Title: Escherichia coli ymdB – O-acetyl-ADP-ribose deacetylase

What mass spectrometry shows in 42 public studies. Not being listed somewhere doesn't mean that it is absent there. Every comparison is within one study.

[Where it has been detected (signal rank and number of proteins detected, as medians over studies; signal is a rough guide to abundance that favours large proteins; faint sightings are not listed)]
- cultured cells (Escherichia coli with Escherichia phage hildybeyeler) — no. 570 of 2400 (1 study)
- biofilm — no. 720 of 2100 (2 studies, 630 to 800)
- cultured cells (Escherichia coli with Eggerthella lenta) — no. 650 of 1300 (1 study)
- cultured cells — no. 960 of 1900 (36 studies, middle half 780 to 1200)
- cultured cells (Escherichia coli with Piromyces finnis) — no. 1000 of 1600 (1 study)

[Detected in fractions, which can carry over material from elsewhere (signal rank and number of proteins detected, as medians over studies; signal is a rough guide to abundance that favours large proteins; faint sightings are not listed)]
- cultured cells, insoluble fraction — no. 540 of 2200 (1 study)
- cultured cells, soluble fraction — no. 560 of 2100 (1 study)

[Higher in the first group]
- ssrA deletion vs wild type, mid-log in LB — Escherichia coli BW25113 cultures — quantified only in ΔssrA (n=3)
- early stationary phase vs exponential phase — Escherichia coli K-12 DH5α cells grown in M9LB medium — 1.7-fold (n=3)
- early stationary phase vs exponential phase — OOPS interphase (protein-RNA adducts) from UV-cross-linked Escherichia coli K-12 DH5α cells grown in M9LB medium — 1.6-fold (n=3)

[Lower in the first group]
- periplasmic hGH production (Hbp signal peptide) vs empty vector — Escherichia coli W3110 Δrha cells carrying a rhamnose-inducible expression vector, grown in LB — quantified only in empty vector (n=3)
- periplasmic hGH production (PhoA signal peptide) vs empty vector — Escherichia coli W3110 Δrha cells carrying a rhamnose-inducible expression vector, grown in LB — quantified only in empty vector (n=3)
- 90 min outgrowth vs stationary phase (0 min) — Escherichia coli K-12 cells growing in LB — 18-fold (n=2)
- hfq deletion vs wild type — Escherichia coli K-12 MG1655 cells grown in Gutnick minimal medium and nitrogen-starved for 24 h — 2.5-fold (n=3)
- evolved K4Me2 vs K4e parental strain, during mevalonate production — engineered formatotrophic Escherichia coli K4 strains carrying the mevalonate pathway plasmid — 1.6-fold (n=4)
- glucose plus casamino acids vs glucose only, wild type — Escherichia coli BW25113 cells grown in M9 minimal medium — 2-fold (n=3)
- glucose plus casamino acids vs glucose only, argR deletion — Escherichia coli BW25113 cells grown in M9 minimal medium — 1.7-fold (n=3)
- glucose plus casamino acids vs glucose only, strain LY177 — Escherichia coli cells grown in M9 minimal medium — 2.7-fold (n=3)

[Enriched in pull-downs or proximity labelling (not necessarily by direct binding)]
- Resc4 pull-down vs column without bait — soluble lysate of Escherichia coli on Ni-NTA columns — 5.9-fold (n=2)
- DXPS-ABP 1 adduct pull-down vs biotin control — pull-downs from Escherichia coli MG1655 lysate with immobilized DXPS-ABP 1 adducts — 5.2-fold (n=3, technical repeats)